## abts-1, Anion exchange protein in Caenorhabditis elegans

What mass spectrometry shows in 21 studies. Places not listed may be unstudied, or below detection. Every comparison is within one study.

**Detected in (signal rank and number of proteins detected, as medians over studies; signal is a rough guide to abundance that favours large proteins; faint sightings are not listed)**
- whole animal [#1100 of 5000 (3 studies, 1100 to 2500)]
- intestine [#690 of 1800 (1 study)]
- young adult [#1200 of 5200 (2 studies, 1100 to 1400)]
- whole organism [#1400 of 4100 (6 studies, 1300 to 2600)]
- L4 larva [#940 of 1700 (1 study)]
- larva [#1700 of 3300 (1 study)]
- dauer larva [#1700 of 3100 (1 study)]
- whole body [#2200 of 5100 (4 studies, 2100 to 2500)]

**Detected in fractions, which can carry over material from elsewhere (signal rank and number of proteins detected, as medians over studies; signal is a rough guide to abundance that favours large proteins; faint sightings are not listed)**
- whole animal, insoluble fraction [#860 of 3900 (1 study)]
- whole animal, polysomes [#860 of 2900 (1 study)]

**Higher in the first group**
- added Sip1 vs no added chaperone [insoluble fraction of lysate from non-synchronized hsp-17 deletion Caenorhabditis elegans heated at 37 °C]: 1.7× (n=4)
- 200 µg/mL silica nanoparticles vs water mock control [whole 4-day-old adult Caenorhabditis elegans EG1285 unc-47p::GFP GABAergic reporter worms]: 1.6× (n=6)

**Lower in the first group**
- added Sip1 vs no added chaperone [soluble fraction of lysate from non-synchronized hsp-17 deletion Caenorhabditis elegans heated at 37 °C]: 2.2× (n=4)
- day 5 vs day 1 of adulthood, wild type [whole adult C. elegans worms]: 1.6× (n=4)

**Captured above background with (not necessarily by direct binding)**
- SUTU-7::TurboID pull-down in maco-1 mutant vs SEC-61.B TurboID control [streptavidin pull-downs of biotinylated proteins from whole L4/young adult Caenorhabditis elegans MP3 strain]: 2.3× (n=3)

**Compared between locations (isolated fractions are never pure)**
- gonad vs intestine, tissue pooled from five worms [Caenorhabditis elegans]: 50× lower (n=4)
- gonad vs intestine [Caenorhabditis elegans]: 36× lower (n=3)